## Drosophila melanogaster sl (1-phosphatidylinositol 4,5-bisphosphate phosphodiesterase gamma)

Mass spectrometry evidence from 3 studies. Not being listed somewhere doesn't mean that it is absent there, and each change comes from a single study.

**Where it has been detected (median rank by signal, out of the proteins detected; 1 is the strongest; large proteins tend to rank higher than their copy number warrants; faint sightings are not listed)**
- S2R+ cells  no. 1900 of 4200 (1 study)
- prepupa  no. 3600 of 6900 (1 study)

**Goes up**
- P. entomophila infection (16 h) vs uninfected [dissected guts of adult male Drosophila melanogaster]: 1.5× (n=5)
- P. entomophila infection (16 h) vs uninfected [dissected guts of adult female Drosophila melanogaster]: 1.6× (n=5)